Sorting nexin-1 (SNX1), Homo sapiens [Q13596] (entries 1 to 244 of 978)

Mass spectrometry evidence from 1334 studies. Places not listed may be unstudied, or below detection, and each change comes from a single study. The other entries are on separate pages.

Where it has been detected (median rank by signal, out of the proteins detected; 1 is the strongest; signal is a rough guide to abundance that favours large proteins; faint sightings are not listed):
bone marrow reticulocytes: no. 150 of 1700 (1 study)
reticulocytes: no. 140 of 1200 (1 study)
A549-hACE2 cells: no. 520 of 6700 (1 study)
A549-hACE2 cells (Homo sapiens with Severe acute respiratory syndrome coronavirus 2): no. 540 of 6700 (1 study)
pericytes (Homo sapiens with Severe acute respiratory syndrome coronavirus 2): no. 530 of 6500 (1 study)
pericytes (Homo sapiens with Human immunodeficiency virus 1 with Severe acute respiratory syndrome coronavirus 2): no. 560 of 6500 (1 study)
T2 cells: no. 520 of 4700 (1 study)
skin-derived mast cells: no. 490 of 4100 (1 study)
NCI-H1568 cells: no. 670 of 7200 (1 study)
HLE-B3 cells: no. 550 of 4600 (1 study)
HaCaT cells (Homo sapiens with Human alphaherpesvirus 1): no. 620 of 5800 (1 study)
ovarian clear cell carcinoma cells: no. 650 of 6100 (1 study)
anterior lens capsule: no. 630 of 5500 (1 study)
GSC456 glioblastoma stem cells: no. 720 of 7000 (1 study)
mammary epithelial and breast cancer cell lines: no. 570 of 4300 (1 study)
Burkitt lymphoma tumor: no. 610 of 4900 (1 study)
HFFF-TERT fibroblasts (Homo sapiens with human cytomegalovirus): no. 670 of 5800 (1 study)
renal proximal tubular epithelial cells (Homo sapiens with BK polyomavirus): no. 780 of 7500 (1 study)
PNT1A cells: no. 660 of 5300 (1 study)
thyroid gland: no. 580 of 4000 (3 studies, 580 to 1300)
renal proximal tubular epithelial cells: no. 800 of 7500 (1 study)
low-density neutrophils: no. 530 of 3200 (1 study)
vertebra bone marrow: no. 690 of 5400 (1 study)
cholangiocytes: no. 820 of 7500 (1 study)
1321N1 cells: no. 980 of 11000 (1 study)
MDA-MB-231-LM2 cells: no. 710 of 5600 (1 study)
OMM2.5 cells: no. 550 of 3400 (1 study)
cultured adipocytes: no. 740 of 6000 (1 study)
urothelial cells: no. 840 of 7500 (1 study)
HFFF2 cells: no. 790 of 6700 (1 study)
urothelial cells (Homo sapiens with BK polyomavirus): no. 850 of 7500 (1 study)
adrenal gland: no. 830 of 6900 (2 studies, 490 to 1200)
mitral valve: no. 540 of 3000 (1 study)
EA.hy926 cells: no. 890 of 7900 (2 studies, 680 to 1100)
sperm: no. 710 of 5000 (5 studies, 640 to 2800)
skin fibroblasts: no. 630 of 3900 (8 studies, middle half 470 to 820)
retinal pigment epithelium: no. 860 of 7100 (1 study)
pancreatic cancer cells: no. 860 of 7000 (2 studies, 680 to 1000)
WM239A cells: no. 870 of 7200 (1 study)
SNU-C5 cells (Homo sapiens with Escherichia coli): no. 980 of 9100 (1 study)
EBC-1 cells: no. 730 of 5000 (2 studies, 550 to 910)
SNU-C5 cells: no. 920 of 8000 (1 study)
LNCaP AI cells: no. 850 of 6700 (1 study)
dermal lymphatic endothelial cells: no. 710 of 4600 (1 study)
NB1 cells: no. 950 of 8300 (2 studies, 880 to 1000)
hCMEC/D3 cells: no. 770 of 5500 (2 studies, 710 to 840)
CHLA-266 cells: no. 560 of 2700 (1 study)
iPSC-derived macrophages: no. 710 of 4500 (4 studies, 430 to 3200)
prostate tumor orthograft (Homo sapiens with Mus musculus): no. 590 of 3000 (1 study)
gingival fibroblasts (Homo sapiens with Human alphaherpesvirus 1): no. 780 of 5200 (1 study)
Flp-In T-REx 293 cells: no. 990 of 8300 (1 study)
pericytes: no. 880 of 6500 (1 study)
synovial fibroblasts: no. 690 of 4100 (2 studies, 610 to 780)
activated CD4+ T cells: no. 650 of 3400 (1 study)
MEL202 R625G-DEG cells: no. 980 of 7900 (1 study)
fibroblasts (Homo sapiens with Murine respirovirus): no. 950 of 7300 (1 study)
SK-N-SH cells (Homo sapiens with Severe acute respiratory syndrome coronavirus 2): no. 750 of 4600 (1 study)
cultured breast cell line: no. 940 of 6900 (1 study)
kidney tubular epithelial cells: no. 1100 of 9200 (1 study)
BJ-5ta cells: no. 910 of 6400 (1 study)
fibroblasts: no. 940 of 6800 (5 studies, 520 to 2000)
neuroblastoma cells: no. 710 of 3800 (1 study)
skull bone marrow: no. 760 of 4300 (1 study)
HFFF-TERT fibroblasts (Homo sapiens with Human betaherpesvirus 5): no. 960 of 7000 (2 studies, 760 to 1200)
testis: no. 870 of 5700 (1 study)
prefrontal cortex: no. 1100 of 8500 (1 study)
synovial membrane: no. 970 of 7000 (1 study)
dental pulp stem cells: no. 770 of 4400 (1 study)
UPMM2 cells: no. 640 of 3000 (1 study)
olfactory neuroepithelial cells: no. 630 of 2900 (1 study)
RD cells (Homo sapiens with Enterovirus A71): no. 600 of 2600 (1 study)
SUM159PT cells: no. 880 of 5600 (5 studies, 520 to 1900)
dermal microvascular endothelial cells: no. 970 of 6700 (2 studies, 960 to 990)
A549 cells (Homo sapiens with Simian adenovirus Y25 with Severe acute respiratory syndrome coronavirus 2): no. 950 of 6400 (1 study)
BEAS-2B cells: no. 850 of 5100 (2 studies, 610 to 1100)
glioma stem cells: no. 1000 of 7000 (3 studies, 960 to 1200)
luminal progenitor cells: no. 910 of 5800 (1 study)
iPSC-derived astrocytes (Homo sapiens with JC polyomavirus): no. 1000 of 7600 (1 study)
MOLT-4 cells: no. 890 of 5600 (2 studies, 660 to 1100)
MCF7 and T47D cells: no. 1000 of 7400 (1 study)
T-ALL cells: no. 1000 of 7500 (1 study)
OVCAR-8 cells: no. 930 of 6000 (3 studies, 760 to 1500)
A549 cells: no. 950 of 6200 (30 studies, middle half 810 to 1200)
pancreatic tumor stroma: no. 530 of 1900 (1 study)
induced regulatory T cells: no. 710 of 3500 (1 study)
cartilage chondrocytes: no. 670 of 3100 (1 study)
ALL-SIL cells: no. 690 of 3300 (1 study)
VL-17A cells: no. 950 of 6100 (1 study)
pelvis bone marrow: no. 900 of 5500 (1 study)
A1847 cells: no. 800 of 4400 (1 study)
hematopoietic stem cells: no. 720 of 3500 (1 study)
A549 cells (Homo sapiens with Severe acute respiratory syndrome coronavirus 2): no. 770 of 4100 (4 studies, 550 to 1300)
liver sinusoidal endothelial cells: no. 1000 of 6800 (1 study)
HFFF-TERT fibroblasts: no. 1000 of 6900 (2 studies, 910 to 1100)
valve interstitial cells: no. 1100 of 7600 (1 study)
KARPAS-45 cells: no. 710 of 3400 (1 study)
osteoblasts: no. 1000 of 7100 (1 study)
LS180 cells: no. 1300 of 11000 (1 study)
fibroblasts (Homo sapiens with human cytomegalovirus): no. 1000 of 6600 (1 study)
trophectoderm stem cells: no. 680 of 3000 (1 study)
neural progenitor cells: no. 1000 of 6500 (4 studies, 960 to 1900)
HaCaT cells: no. 860 of 4900 (6 studies, 620 to 1200)
MRC-5 cells: no. 860 of 4700 (2 studies, 720 to 990)
Tig120 fibroblasts: no. 730 of 3500 (1 study)
TEX cells: no. 1000 of 6800 (1 study)
iPSC-derived microglia: no. 860 of 4800 (4 studies, 820 to 1200)
double-positive cells: no. 950 of 5800 (1 study)
LS1034 cells: no. 1100 of 7900 (1 study)
KG-1a cells: no. 990 of 6000 (1 study)
JJN-3 cells: no. 1200 of 8400 (1 study)
OVCAR-3 cells: no. 1100 of 7300 (3 studies, 1000 to 4400)
stem cell-derived islets: no. 880 of 4700 (1 study)
microglia: no. 1100 of 7200 (1 study)
Hs 578T cells: no. 970 of 5600 (2 studies, 480 to 1500)
SET-2 cells: no. 990 of 5900 (1 study)
HFFF-TERT fibroblasts (Homo sapiens with Vaccinia virus): no. 1100 of 6900 (2 studies, 940 to 1200)
NCI-H929 cells: no. 1200 of 8500 (1 study)
CD4+CCR6+ T cells: no. 920 of 5000 (1 study)
metastatic pancreatic ductal adenocarcinoma tumor: no. 1100 of 7000 (1 study)
kidney tubules: no. 920 of 5000 (1 study)
NALM-6 cells: no. 1200 of 8100 (1 study)
vertebra: no. 1000 of 5700 (1 study)
RPMI-8226 cells: no. 1000 of 6200 (2 studies, 900 to 1200)
B-ALL cells: no. 570 of 1800 (1 study)
HSB-2 cells: no. 770 of 3300 (1 study)
lymph node: no. 600 of 2000 (1 study)
MV4-11 cells: no. 1100 of 6300 (6 studies, 630 to 1700)
pelvis: no. 980 of 5400 (1 study)
A549 cells (Homo sapiens with Influenza B virus): no. 980 of 5300 (1 study)
peripheral blood mononuclear cells: no. 1000 of 6100 (4 studies, 620 to 1300)
PEER cells: no. 780 of 3400 (1 study)
differentiated neural progenitor cells: no. 1000 of 5900 (1 study)
hTERT RPE-1 cells: no. 1100 of 7100 (3 studies, 1000 to 1200)
SCC13 cells: no. 890 of 4400 (1 study)
HT-29 cells: no. 1200 of 7500 (5 studies, 980 to 1700)
SKOV3-IP1 cells: no. 1100 of 6300 (1 study)
pancreatic tumor: no. 960 of 5100 (4 studies, 660 to 1400)
UT-7 cells: no. 1000 of 5900 (1 study)
iris: no. 710 of 2800 (1 study)
T47D cells: no. 890 of 4300 (8 studies, middle half 620 to 1400)
K029A cells: no. 1100 of 6600 (1 study)
midbrain organoids: no. 1100 of 6300 (1 study)
placental villi (Homo sapiens with Zika virus): no. 770 of 3200 (1 study)
BT-474 cells: no. 1000 of 5800 (4 studies, 470 to 1500)
fibroblastic foci: no. 710 of 2700 (1 study)
iPSC-derived neural cells: no. 1200 of 8300 (1 study)
WI-38 cells: no. 690 of 2500 (1 study)
MRC-5 cells (Homo sapiens with Simian adenovirus Y25 with Severe acute respiratory syndrome coronavirus 2): no. 1100 of 5900 (1 study)
BT-20 cells: no. 1100 of 6000 (2 studies, 960 to 1200)
pancreatic β-like cell spheroids: no. 670 of 2400 (1 study)
KBM-7 cells: no. 1200 of 7500 (1 study)
monocyte-derived macrophages: no. 910 of 4300 (9 studies, middle half 630 to 1100)
low-grade serous ovarian carcinoma cell lines: no. 1000 of 5500 (1 study)
CD4+ CAR-T cells: no. 1000 of 5100 (1 study)
JeKo-1 cells: no. 1000 of 5500 (1 study)
THP-1 macrophages (Homo sapiens with Vaccinia virus): no. 1200 of 7200 (1 study)
PL-21 cells: no. 1100 of 5700 (1 study)
foreskin fibroblasts: no. 1000 of 4900 (2 studies, 790 to 1200)
skin organoid epidermis: no. 1200 of 7100 (1 study)
ovarian tumor: no. 1200 of 7300 (3 studies, 1100 to 2000)
cancer-associated fibroblasts: no. 1200 of 6700 (2 studies, 660 to 1700)
iPSC-derived retinal pigment epithelium: no. 1200 of 7600 (1 study)
temporal cortex: no. 990 of 4800 (2 studies, 880 to 1100)
U-87 MG cells: no. 1000 of 5200 (4 studies, 330 to 2000)
LX-2 cells: no. 1200 of 7300 (2 studies, 1200 to 1300)
LOUCY cells: no. 870 of 3600 (1 study)
cardiac fibroblasts: no. 820 of 3200 (2 studies, 770 to 860)
iPSC-derived neuronal cells: no. 1300 of 7600 (1 study)
bone marrow stromal cells: no. 770 of 2800 (2 studies, 760 to 780)
pancreatic tumor epithelium: no. 820 of 3200 (1 study)
HFFF2 cells (Homo sapiens with Human betaherpesvirus 5): no. 1200 of 6800 (1 study)
neurons: no. 1100 of 5800 (1 study)
cervical squamous cell carcinoma cells: no. 1200 of 6300 (1 study)
cultured cancer cells: no. 1300 of 8300 (1 study)
Jurkat cells: no. 1100 of 5900 (18 studies, middle half 910 to 1500)
H1792 cells: no. 790 of 2900 (1 study)
articular chondrocytes: no. 1300 of 7200 (1 study)
dermal fibroblasts: no. 1100 of 5300 (10 studies, middle half 930 to 1400)
A375 cells: no. 1100 of 5800 (13 studies, middle half 860 to 1300)
PSN1 cells: no. 1400 of 8900 (1 study)
bone marrow mesenchymal stromal cells: no. 1000 of 4800 (2 studies, 840 to 1200)
imBMEP-A cells: no. 880 of 3500 (1 study)
RERF-LC-KJ cells: no. 850 of 3300 (1 study)
skin tumor: no. 1200 of 6500 (1 study)
MM6 cells: no. 1100 of 5900 (1 study)
RS4;11 cells: no. 1100 of 5800 (1 study)
NCI-H2030 cells: no. 1100 of 5600 (2 studies, 990 to 1300)
SD-1 cells: no. 1100 of 5700 (1 study)
hepatic stellate cells: no. 1200 of 6400 (1 study)
HBEC3-KT cells: no. 1000 of 4600 (1 study)
colon submucosa/wall: no. 830 of 3000 (1 study)
LPS141 cells: no. 1200 of 6600 (1 study)
OECM-1 cells: no. 1200 of 6700 (1 study)
Ishikawa cells: no. 1100 of 5400 (2 studies, 1000 to 1200)
breast tumor: no. 970 of 4100 (7 studies, 630 to 2400)
epidermis of skin equivalent: no. 920 of 3700 (1 study)
CCRF-CEM cells: no. 920 of 3600 (1 study)
giant cell tumor of bone cells: no. 1300 of 7000 (1 study)
LM3 cells: no. 1100 of 5300 (1 study)
NCH82 cells: no. 780 of 2600 (1 study)
glioblastoma tumor: no. 860 of 3100 (1 study)
glomeruli: no. 950 of 3800 (2 studies, 740 to 1200)
HFF-1 cells: no. 1100 of 4700 (4 studies, 710 to 1600)
HPB-ALL cells: no. 880 of 3200 (1 study)
U937 cells: no. 1100 of 5400 (6 studies, 900 to 1500)
SUP-T1 cells: no. 800 of 2700 (2 studies, 670 to 930)
GP2d cells: no. 1200 of 6200 (1 study)
Mono-Mac-6 cells: no. 1200 of 6000 (1 study)
ARPE-19 cells: no. 1300 of 6600 (2 studies, 1100 to 1400)
HFF-1 cells (Homo sapiens with Human betaherpesvirus 5): no. 1100 of 5100 (1 study)
brain microvascular endothelial cells: no. 1100 of 4900 (5 studies, 880 to 1200)
thoracic aorta: no. 1300 of 6800 (1 study)
bone marrow stromal stem cells: no. 950 of 3700 (1 study)
left atrial appendage: no. 730 of 2200 (1 study)
glioblastoma: no. 920 of 3400 (8 studies, middle half 820 to 1600)
SK-BR-3 cells: no. 1200 of 5600 (3 studies, 1100 to 1800)
mature monocyte-derived dendritic cells: no. 970 of 3800 (1 study)
EOL-1 cells: no. 1200 of 5900 (1 study)
U251 cells: no. 1200 of 5400 (3 studies, 980 to 2400)
SK-OV-3 cells: no. 1000 of 4400 (4 studies, 850 to 1800)
OCI cells: no. 840 of 2900 (1 study)
monocyte-derived mature dendritic cells (Homo sapiens with Human alphaherpesvirus 1): no. 980 of 3900 (1 study)
OCI-AML5 cells: no. 1200 of 5900 (1 study)
SK-N-BE(2) cells: no. 1300 of 6600 (2 studies, 840 to 1700)
A549 cells (Homo sapiens with Influenza A virus): no. 1300 of 7100 (4 studies, 950 to 2200)
colon cancer cells: no. 1200 of 6100 (1 study)
CD8+ CAR-T cells: no. 1300 of 6400 (1 study)
spleen: no. 910 of 3200 (1 study)
meningioma: no. 640 of 1600 (2 studies, 580 to 700)
A549 cells (Homo sapiens with Human adenovirus C serotype 5): no. 1200 of 5600 (1 study)
placenta barrier model: no. 1300 of 7000 (1 study)
SGBS preadipocytes: no. 820 of 2600 (1 study)
MOLT-16 cells: no. 930 of 3400 (1 study)
NCI-H660 cells: no. 1600 of 9500 (1 study)
lymphoblastoid cells: no. 960 of 3600 (2 studies, 930 to 990)
A431/CCKBR cells: no. 960 of 3500 (1 study)
placental villi: no. 920 of 3200 (1 study)
lymphoma cell lines: no. 1500 of 9100 (1 study)
prostate tumor xenograft: no. 630 of 1500 (1 study)
mesenchymal stem cells: no. 1100 of 4800 (4 studies, 820 to 1400)
iPSC-derived astrocytes: no. 1300 of 6800 (4 studies, 900 to 3700)
glomerulus: no. 700 of 1800 (5 studies, 400 to 1600)
VCaP cells: no. 1300 of 6300 (2 studies, 750 to 1800)
SK-MEL-2 cells: no. 1300 of 6600 (1 study)